# leuB – 3-isopropylmalate dehydrogenase in Escherichia coli [P30125]

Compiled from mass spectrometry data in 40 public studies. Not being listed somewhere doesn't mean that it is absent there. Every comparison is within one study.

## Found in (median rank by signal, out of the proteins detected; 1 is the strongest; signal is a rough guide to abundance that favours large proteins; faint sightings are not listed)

* cultured cells: no. 330 of 1600 (33 studies, middle half 170 to 730)
* biofilm (Proteus mirabilis with Escherichia coli): no. 880 of 5300 (1 study)
* biofilm (Proteus mirabilis with Escherichia coli with Enterococcus faecalis): no. 1200 of 5700 (1 study)
* biofilm: no. 1100 of 2400 (1 study)
* cultured cells (Escherichia coli with Escherichia virus T7): no. 1600 of 2700 (1 study)

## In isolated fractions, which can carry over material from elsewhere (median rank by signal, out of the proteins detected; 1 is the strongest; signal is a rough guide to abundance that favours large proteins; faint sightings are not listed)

* cultured cells, OOPS interphase: no. 150 of 1100 (1 study)
* cultured cells, soluble fraction: no. 250 of 2100 (1 study)
* cultured cells, insoluble fraction: no. 320 of 2100 (1 study)

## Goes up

* editing-deficient IleRS vs wild-type IleRS, both with clpB deletion and valine added, in Escherichia coli K-12 cells: 1.6-fold (n=4)
* editing-deficient IleRS vs wild-type IleRS, both with clpB deletion and norvaline added, in Escherichia coli K-12 cells: 2.3-fold (n=4)
* valine added vs no addition, editing-deficient IleRS with clpB deletion, in Escherichia coli K-12 cells: 1.5-fold (n=4)
* valine added vs no addition, editing-deficient IleRS, in Escherichia coli K-12 cells: 1.6-fold (n=4)
* human serum vs RPMI medium, 2 h, in Escherichia coli clinical strain MS14387 cells: 1.7-fold (n=6)
* aerobic vs anaerobic growth, wild type, in uropathogenic Escherichia coli CFT073 cells grown in MOPS glucose minimal medium: 1.6-fold (n=3)
* hfq deletion vs wild type, in Escherichia coli K-12 MG1655 cells grown in Gutnick minimal medium and nitrogen-starved for 24 h: 3.7-fold (n=3)
* nitroxoline-resistant mutant M7 vs wild type, in Escherichia coli ATCC 25922 grown to early stationary phase in Mueller-Hinton broth: 7.9-fold (n=4)
* nitroxoline-resistant mutant M10 vs wild type, in Escherichia coli ATCC 25922 grown to early stationary phase in Mueller-Hinton broth: 2-fold (n=4)
* corramycin (0.125x MIC) vs DMSO, in Escherichia coli ATCC 25922 cells grown in LB to early stationary phase: 1.7-fold (n=4)
* Resc4 expression vs natural metC expression, in soluble fraction of E. coli delta metC cells grown in minimal medium to stationary phase: 1.9-fold (n=3)

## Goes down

* fur deletion vs wild type, anaerobic growth, in uropathogenic Escherichia coli CFT073 cells grown in MOPS glucose minimal medium: 1.8-fold (n=3)
* exponential phase vs lag phase, in Escherichia coli K-12 DH5α cells grown in M9LB medium: 1.6-fold (n=3)
* early stationary phase vs exponential phase, in Escherichia coli K-12 DH5α cells grown in M9LB medium: 1.8-fold (n=3)
* exponential phase vs lag phase, in OOPS interphase (protein-RNA adducts) from UV-cross-linked Escherichia coli K-12 DH5α cells grown in M9LB medium: 2.2-fold (n=3)
* early stationary phase vs exponential phase, in OOPS interphase (protein-RNA adducts) from UV-cross-linked Escherichia coli K-12 DH5α cells grown in M9LB medium: 1.5-fold (n=3)
* lon E240K suppressor vs rnpA49 parent, both at 30 C, in Escherichia coli K-12 MG1655 cultures: 1.6-fold (n=2)
* glucose plus casamino acids vs glucose only, wild type, in Escherichia coli BW25113 cells grown in M9 minimal medium: 20-fold (n=3)
* glucose plus casamino acids vs glucose only, argR deletion, in Escherichia coli BW25113 cells grown in M9 minimal medium: 20-fold (n=3)
* glucose plus casamino acids vs glucose only, strain LY177, in Escherichia coli cells grown in M9 minimal medium: 21-fold (n=3)